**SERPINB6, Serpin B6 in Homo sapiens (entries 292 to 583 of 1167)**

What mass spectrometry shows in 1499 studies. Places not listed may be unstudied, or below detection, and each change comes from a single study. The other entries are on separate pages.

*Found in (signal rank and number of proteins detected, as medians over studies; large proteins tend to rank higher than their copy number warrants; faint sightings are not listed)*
• bladder cancer cell lines [#700 of 4900 (1 study)]
• dermal interstitial fluid [#360 of 1300 (1 study)]
• BxPC-3 cells [#590 of 3300 (3 studies, 590 to 1000)]
• LX-2 cells [#870 of 7300 (2 studies, 640 to 1100)]
• AML cells [#790 of 6000 (3 studies, 580 to 1600)]
• glioma stem cells [#860 of 7000 (3 studies, 480 to 1000)]
• low-density neutrophils [#590 of 3200 (1 study)]
• A549-hACE2 cells (Homo sapiens with Severe acute respiratory syndrome coronavirus 2) [#850 of 6700 (1 study)]
• pancreatic β-like cell spheroids [#500 of 2400 (1 study)]
• brain [#690 of 4500 (4 studies, 670 to 2500)]
• prostate tumor xenograft [#400 of 1500 (1 study)]
• ovarian tumor [#890 of 7300 (3 studies, 670 to 1200)]
• semen [#280 of 720 (1 study)]
• SaOS-2 cells [#880 of 7000 (1 study)]
• A2780 cells [#820 of 6100 (4 studies, 740 to 920)]
• acute myeloid leukemia cells [#690 of 4300 (1 study)]
• cerebral organoids [#800 of 5700 (8 studies, middle half 420 to 1300)]
• A375R cells [#790 of 5600 (1 study)]
• SNU-475 cells [#340 of 1000 (1 study)]
• UMRC-2 cells [#520 of 2400 (1 study)]
• nasal secretions [#400 of 1400 (1 study)]
• mammary xenograft tumor (Homo sapiens with Mus musculus) [#960 of 8100 (1 study)]
• BT-474 cells [#810 of 5800 (4 studies, 640 to 1000)]
• cerebellar cortex [#410 of 1500 (1 study)]
• lung alveoli [#440 of 1700 (1 study)]
• HAP1 cells [#900 of 7000 (12 studies, middle half 800 to 1300)]
• HEK293 Flp-In cells [#980 of 8400 (1 study)]
• KM12L4a cells [#800 of 5600 (1 study)]
• epiretinal membrane [#360 of 1200 (1 study)]
• bronchial epithelial cells [#650 of 3700 (3 studies, 480 to 1000)]
• RERF-LC-KJ cells [#610 of 3300 (1 study)]
• astrocytes (Homo sapiens with Severe acute respiratory syndrome coronavirus 2) [#800 of 5600 (1 study)]
• bone marrow stromal stem cells [#650 of 3700 (1 study)]
• duodenum [#390 of 1300 (2 studies, 260 to 530)]
• HCCLM3 cells [#820 of 5800 (1 study)]
• motor cortex [#600 of 3000 (1 study)]
• pancreatic tumor epithelium [#610 of 3200 (1 study)]
• mammary epithelial and breast cancer cell lines [#710 of 4300 (1 study)]
• kidney cortex [#610 of 3100 (3 studies, 490 to 620)]
• gastric cancer cell lines [#940 of 7500 (1 study)]
• A549 cells (Homo sapiens with Influenza A virus) [#920 of 7100 (4 studies, 500 to 2200)]
• A549 cells [#860 of 6200 (28 studies, middle half 620 to 1100)]
• granulosa cells [#690 of 4000 (4 studies, 320 to 1400)]
• right atrial appendage [#690 of 3900 (1 study)]
• HEK293A cells [#720 of 4400 (1 study)]
• CD4+CCR6+ T cells [#770 of 5000 (1 study)]
• SK-HEP-1 cells [#660 of 3600 (1 study)]
• iPSC-derived myoblasts [#830 of 5700 (1 study)]
• patient-derived glioblastoma cells [#700 of 4100 (1 study)]
• OV81.2 cells [#940 of 7200 (1 study)]
• microglia [#940 of 7200 (1 study)]
• renal proximal tubular epithelial cells [#960 of 7500 (1 study)]
• feces [#270 of 610 (1 study)]
• fibroblasts (Homo sapiens with Murine respirovirus) [#950 of 7300 (1 study)]
• coronary artery [#330 of 880 (1 study)]
• RPTEC/TERT1 cells [#640 of 3300 (2 studies, 560 to 720)]
• LM2 cells [#950 of 7400 (1 study)]
• skeletal muscle fibers [#520 of 2200 (7 studies, 390 to 760)]
• saliva [#280 of 630 (8 studies, middle half 260 to 410)]
• skin-derived mast cells [#710 of 4100 (1 study)]
• A431/CCKBR cells [#660 of 3500 (1 study)]
• OKF6/TERT1 cells [#720 of 4100 (1 study)]
• renal proximal tubular epithelial cells (Homo sapiens with BK polyomavirus) [#970 of 7500 (1 study)]
• MRC-5 cells [#550 of 2400 (2 studies, 500 to 590)]
• monocyte-derived macrophages [#660 of 3400 (9 studies, middle half 510 to 860)]
• UM-UC-3 cells [#720 of 4100 (2 studies, 640 to 810)]
• medulloblastoma [#990 of 7700 (2 studies, 570 to 1400)]
• HT-29 cells [#960 of 7100 (6 studies, 450 to 2200)]
• Tig120 fibroblasts [#670 of 3500 (1 study)]
• endometrium [#720 of 4000 (1 study)]
• HFFF-TERT fibroblasts (Homo sapiens with Human betaherpesvirus 5) [#960 of 7000 (2 studies, 740 to 1200)]
• proximal tubular epithelial cells [#910 of 6400 (1 study)]
• myoblasts [#590 of 2700 (2 studies, 500 to 680)]
• A1847 cells [#770 of 4400 (1 study)]
• A431 cells [#910 of 6200 (4 studies, 640 to 1400)]
• bronchoalveolar lavage fluid (Homo sapiens with Severe acute respiratory syndrome coronavirus 2) [#310 of 720 (1 study)]
• HMC3 cells [#1000 of 8100 (2 studies, 450 to 1600)]
• small intestine epithelium [#350 of 890 (1 study)]
• prostate cancer organoids [#980 of 7100 (1 study)]
• fibroblastic foci [#520 of 2000 (2 studies, 430 to 610)]
• hepatic progenitor cells [#680 of 3400 (1 study)]
• LM3 cells [#850 of 5300 (1 study)]
• KM12 cells [#870 of 5500 (2 studies)]
• placenta [#470 of 1600 (3 studies, 330 to 630)]
• C-28/I2 cells [#730 of 3800 (1 study)]
• LS1034 cells [#1000 of 7900 (1 study)]
• stem cell-derived cardiomyocyte aggregates [#740 of 4000 (1 study)]
• skull bone marrow [#780 of 4300 (1 study)]
• SiHa cells (Homo sapiens with Human papillomavirus type 16) [#740 of 3900 (1 study)]
• mature scar [#450 of 1400 (1 study)]
• QBI-293 cells [#1000 of 7000 (1 study)]
• podocytes [#620 of 2700 (2 studies, 540 to 700)]
• LNCaP AI cells [#990 of 6700 (1 study)]
• esophagus [#710 of 3400 (5 studies, 300 to 1100)]
• CaOV3 cells [#870 of 5000 (1 study)]
• 3D intestinal model [#400 of 1100 (1 study)]
• dermis [#610 of 2500 (2 studies, 540 to 680)]
• lung airway cells [#470 of 1500 (1 study)]
• HepAD38 cells [#810 of 4400 (1 study)]
• hepatic stellate cells [#980 of 6400 (1 study)]
• exocrine pancreas parenchyma [#610 of 2500 (1 study)]
• cartilage [#310 of 620 (1 study)]
• colon cancer cells [#970 of 6100 (1 study)]
• A375 cells [#940 of 5800 (15 studies, middle half 740 to 1200)]
• metastatic pancreatic ductal adenocarcinoma tumor [#1000 of 7000 (1 study)]
• urothelial cells (Homo sapiens with BK polyomavirus) [#1100 of 7500 (1 study)]
• GSC456 glioblastoma stem cells [#1000 of 7000 (1 study)]
• tumor pericytes [#930 of 5600 (1 study)]
• skeletal muscle [#570 of 2100 (17 studies, middle half 430 to 660)]
• macrophages [#750 of 3600 (2 studies, 430 to 1100)]
• pancreatic neuroendocrine neoplasm [#1000 of 7000 (1 study)]
• Calu-3 cells (Homo sapiens with Severe acute respiratory syndrome coronavirus 2) [#1100 of 7400 (4 studies, 540 to 2400)]
• HaCaT cells [#630 of 2500 (9 studies, middle half 510 to 770)]
• CD4+ T cells [#910 of 5300 (2 studies, 890 to 930)]
• fibroblasts [#950 of 5700 (6 studies, 180 to 2100)]
• glomeruli [#500 of 1600 (3 studies, 270 to 520)]
• CD8+ T cells [#650 of 2600 (3 studies, 540 to 840)]
• monocytes [#680 of 2900 (4 studies, 480 to 790)]
• PANC-1 and stellate cell co-culture [#600 of 2200 (1 study)]
• IMR-90 cells [#1100 of 7500 (1 study)]
• gastric tumor tissue immune cells [#520 of 1600 (1 study)]
• HCC1937 cells [#820 of 4100 (1 study)]
• U-87 MG cells [#920 of 5200 (4 studies, 680 to 1600)]
• pancreatic tumor stroma [#560 of 1900 (1 study)]
• cultured breast cell line [#1100 of 6900 (1 study)]
• cultured cancer cells [#1200 of 8300 (1 study)]
• breast tumor [#740 of 3200 (9 studies, middle half 630 to 850)]
• bone marrow leukemic blasts [#600 of 2200 (1 study)]
• iPSC-derived podocytes [#760 of 3400 (1 study)]
• SK-MEL-28 cells [#1100 of 7000 (2 studies, 460 to 1700)]
• intrahepatic cholangiocarcinoma cell lines [#670 of 2700 (1 study)]
• craniopharyngioma [#780 of 3600 (1 study)]
• bone marrow [#810 of 3800 (2 studies, 510 to 1100)]
• SeAx cells [#770 of 3500 (1 study)]
• SCC61 cells [#750 of 3300 (1 study)]
• urothelial cells [#1100 of 7500 (1 study)]
• T-REx-293 cells [#1100 of 7100 (2 studies, 960 to 1200)]
• A549 cells (Homo sapiens with Human adenovirus C serotype 5) [#990 of 5600 (1 study)]
• brain organoids (Homo sapiens with Oropouche virus) [#950 of 5200 (1 study)]
• low-grade serous ovarian carcinoma cell lines [#980 of 5500 (1 study)]
• white matter [#730 of 3100 (4 studies, 560 to 1300)]
• SH-SY5Y cells [#1100 of 7100 (16 studies, middle half 890 to 1500)]
• HFE cells [#540 of 1700 (1 study)]
• HCC38 cells [#410 of 960 (1 study)]
• seminal vesicle [#570 of 1800 (1 study)]
• keratinocytes [#860 of 4100 (6 studies, 480 to 1600)]
• EA.hy926 cells [#1200 of 7900 (2 studies, 640 to 1700)]
• SUM159PT cells [#1000 of 5600 (5 studies, 690 to 1600)]
• vestibular schwannoma [#310 of 530 (1 study)]
• CD3+ T cells [#760 of 3100 (1 study)]
• triple-negative breast cancer cells [#650 of 2300 (1 study)]
• DKFZ-BT66 cells [#1000 of 5700 (1 study)]
• JHOC-5 cells [#1100 of 6900 (2 studies, 760 to 1500)]
• placental villi (Homo sapiens with Zika virus) [#780 of 3200 (1 study)]
• MKN cells [#650 of 2200 (1 study)]
• OCI-AML5 cells [#1100 of 5900 (1 study)]
• A549 cells (Homo sapiens with Influenza B virus) [#1000 of 5300 (1 study)]
• tonsil [#990 of 5000 (1 study)]
• monocyte-derived dendritic cells [#640 of 2100 (1 study)]
• ES-2 cells [#980 of 4800 (1 study)]
• MEL202 R625G-DEG cells [#1300 of 7900 (1 study)]
• T47D cells [#930 of 4300 (8 studies, middle half 800 to 1200)]
• umbilical artery [#320 of 500 (1 study)]
• pancreatic duct-like organoids [#1000 of 5200 (2 studies)]
• spleen [#810 of 3200 (1 study)]
• BE(2)-C cells [#1200 of 7400 (1 study)]
• KGN cells [#920 of 4100 (3 studies, 880 to 1100)]
• RCC4 cells [#1100 of 6300 (1 study)]
• iPSC-derived midbrain dopaminergic neurons [#1200 of 6800 (2 studies, 1100 to 1300)]
• skin [#710 of 2400 (12 studies, middle half 580 to 990)]
• SNU-423 cells [#1200 of 6600 (1 study)]
• HPNE cells [#1000 of 4900 (1 study)]
• Flp-In 293 cells [#1300 of 7700 (1 study)]
• myoblasts (Homo sapiens with Zika virus) [#830 of 3300 (1 study)]
• placental villi [#830 of 3200 (1 study)]
• outer foreskin [#360 of 600 (1 study)]
• ascending colon [#690 of 2300 (1 study)]
• red blood cells [#310 of 460 (1 study)]
• MCF-7 cells [#990 of 4600 (32 studies, middle half 790 to 1300)]
• SUIT-2.028 cells [#610 of 1700 (1 study)]
• SK-N-SH cells (Homo sapiens with West Nile virus) [#830 of 3200 (1 study)]
• CD8+ CAR-T cells [#1200 of 6400 (1 study)]
• breast [#750 of 2600 (5 studies, 350 to 1300)]
• B cells [#1000 of 4900 (2 studies, 150 to 1900)]
• UT-7 cells [#1100 of 5900 (1 study)]
• leukemic stem/progenitor cells [#1300 of 7800 (1 study)]
• ECRF24 cells [#850 of 3300 (1 study)]
• skin tumor [#1200 of 6500 (1 study)]
• synovial membrane [#1200 of 7000 (1 study)]
• HFF cells infected with parasites (Toxoplasma gondii with Homo sapiens) [#950 of 4000 (1 study)]
• SiHa cells [#570 of 1400 (1 study)]
• cancer cell lines [#1300 of 6900 (2 studies, 950 to 1600)]
• T24 cells [#1000 of 4400 (4 studies, 720 to 1700)]
• right ventricle myocardium [#780 of 2600 (1 study)]
• primary hepatocytes [#1100 of 5400 (2 studies, 1000 to 1200)]
• peripheral blood leukocytes [#970 of 4100 (1 study)]
• adrenal medulla [#750 of 2400 (1 study)]
• epidermis of skin equivalent [#920 of 3700 (1 study)]
• HUVEC-CS cells [#1200 of 5900 (1 study)]
• AC16 cells (Homo sapiens with Severe acute respiratory syndrome coronavirus 2) [#1000 of 4400 (1 study)]
• A549-ACE2 cells [#1200 of 5700 (3 studies, 800 to 1300)]
• 786-O cells [#560 of 1400 (2 studies, 340 to 790)]
• Hep3B2.1-7 cells [#1200 of 6600 (1 study)]
• KBM-7 cells [#1300 of 7500 (1 study)]
• KG-1 cells [#1200 of 6000 (1 study)]
• cerebrospinal fluid [#490 of 1000 (8 studies, middle half 420 to 640)]
• HCT116 cells [#1100 of 5300 (33 studies, middle half 840 to 1300)]
• blood plasma [#440 of 800 (2 studies, 200 to 670)]
• A549-ACE2 cells (Homo sapiens with Severe acute respiratory syndrome coronavirus 2) [#1200 of 5700 (3 studies, 690 to 1300)]
• inner foreskin [#370 of 580 (1 study)]
• muscle-tendon tissue [#850 of 3000 (1 study)]
• N/TERT keratinocytes [#1100 of 4700 (1 study)]
• Ewing sarcoma xenograft tumors (Homo sapiens with Mus musculus) [#1200 of 5600 (1 study)]
• MCF10A cells [#910 of 3400 (11 studies, middle half 640 to 1200)]
• prefrontal cortex [#1400 of 8500 (1 study)]
• inner limiting membrane [#400 of 670 (1 study)]
• A549-ACE2 cells (Homo sapiens with Severe acute respiratory syndrome-related coronavirus) [#1200 of 5700 (1 study)]
• SK-N-SH cells (Homo sapiens with Japanese encephalitis virus) [#890 of 3200 (1 study)]
• NIH:OVCAR-3 cells [#1100 of 4900 (1 study)]
• ovarian carcinoma [#1100 of 4400 (1 study)]
• MDA-MB-468 cells [#1200 of 5600 (5 studies, 1000 to 1400)]
• HPAC cells [#780 of 2400 (3 studies, 670 to 860)]
• prostate [#800 of 2500 (4 studies, 290 to 1500)]
• WM239A cells [#1300 of 7200 (1 study)]
• thyroid [#700 of 1900 (3 studies, 370 to 1300)]
• JSQ-3 cells [#910 of 3300 (1 study)]
• OCI cells [#860 of 2900 (1 study)]
• urine [#760 of 2200 (5 studies, 45 to 1600)]
• menstrual blood-derived mesenchymal stem cells [#570 of 1300 (1 study)]
• SQ20B cells [#910 of 3200 (1 study)]
• type 1 skeletal muscle fibers [#700 of 1900 (1 study)]
• LS174T cells [#1100 of 4700 (2 studies, 680 to 1500)]
• OVCAR-8 cells [#1300 of 6000 (3 studies, 640 to 1300)]
• vertebra bone marrow [#1200 of 5400 (1 study)]
• RPE1 cells [#890 of 3000 (5 studies, 690 to 1200)]
• tear fluid and conjunctival cells [#530 of 1100 (1 study)]
• ACHN cells [#950 of 3400 (1 study)]
• bone marrow mesenchymal progenitor cells [#960 of 3500 (1 study)]
• HepG2 cells [#1300 of 5800 (21 studies, middle half 1100 to 1700)]
• tumor [#1300 of 6200 (1 study)]
• A-498 cells [#1200 of 5300 (2 studies)]
• iPSC-derived cardiomyocytes [#1100 of 4600 (8 studies, middle half 470 to 1700)]
• cerebellum [#1000 of 3700 (5 studies, 730 to 2700)]
• NB1 cells [#1500 of 8300 (2 studies, 1400 to 1600)]
• MelJuSo cells [#1200 of 5000 (2 studies, 1000 to 1300)]
• LNCaP-abl cells [#710 of 1900 (1 study)]
• premotor cortex [#1000 of 3700 (1 study)]
• KG-1a cells [#1300 of 6000 (1 study)]
• SW480 cells [#1300 of 6500 (9 studies, middle half 870 to 1800)]
• MV4-11 cells [#1300 of 6300 (6 studies, 870 to 1900)]
• tubulointerstitium [#600 of 1300 (1 study)]
• terminal ileum [#650 of 1500 (1 study)]
• hTERT RPE-1 cells [#1400 of 7100 (3 studies, 390 to 2700)]
• SW48 cells [#970 of 3400 (1 study)]
• H226 cells [#940 of 3100 (1 study)]
• ocular surface [#670 of 1600 (1 study)]
• Huh1 cells [#1300 of 5900 (2 studies, 980 to 1600)]
• SK-N-SH cells [#960 of 3300 (1 study)]
• SCaBER cells [#1200 of 5400 (1 study)]
• SNU-C5 cells [#1500 of 8000 (1 study)]
• MUTZ-3 cells [#1100 of 4200 (1 study)]
• MOLM-13 cells [#1400 of 6600 (2 studies, 900 to 1900)]
• HT-1080 cells [#1200 of 5000 (5 studies, 1000 to 1600)]
• peripheral blood mononuclear cells [#1300 of 5900 (5 studies, 640 to 1900)]
• liver [#1200 of 4700 (18 studies, middle half 830 to 1400)]
• WPMY-1 cells [#950 of 3100 (1 study)]
• Hs 766T cells [#840 of 2400 (2 studies, 700 to 980)]
• myotubes [#860 of 2500 (3 studies, 470 to 970)]
• cortical organoids [#1200 of 4900 (4 studies, 700 to 2600)]
• cardiac organoids [#1200 of 5000 (2 studies, 750 to 1700)]
• BLM cells [#1500 of 7700 (1 study)]
• 92-1 cells [#940 of 2900 (1 study)]
• U251 cells [#1300 of 5400 (3 studies, 540 to 2400)]
• thrombus [#730 of 1800 (2 studies, 320 to 1100)]
• Caki-1 cells [#920 of 2800 (2 studies, 880 to 960)]
• esophageal epithelium [#870 of 2500 (1 study)]
• Capan-2 cells [#850 of 2400 (3 studies, 570 to 980)]
• SW620 cells [#1200 of 5000 (6 studies, 830 to 2100)]
• 22Rv1 cells [#1200 of 5100 (8 studies, middle half 670 to 1400)]
• patient-derived tumoroids [#1400 of 6600 (1 study)]
• iPSC-derived dopaminergic neurons [#1600 of 8800 (1 study)]
• NCM460 cells [#640 of 1300 (1 study)]
• HEK293 cells [#1400 of 6000 (46 studies, middle half 1000 to 1900)]
• conventional CD4+ T cells [#960 of 3000 (1 study)]
• Ishikawa cells [#1300 of 5400 (2 studies, 1000 to 1600)]
• cerebral cortex [#1300 of 5500 (5 studies, 910 to 1700)]
• chronic lymphocytic leukemia cells [#1100 of 3800 (3 studies, 770 to 1300)]
• HepaRG cells [#840 of 2200 (2 studies, 800 to 870)]
• pancreatic stroma [#800 of 2000 (1 study)]
• SK-N-SH cells (Homo sapiens with Severe acute respiratory syndrome coronavirus 2) [#1200 of 4600 (1 study)]
• aortic smooth muscle cells [#1300 of 5300 (1 study)]
• wound fluid [#500 of 750 (1 study)]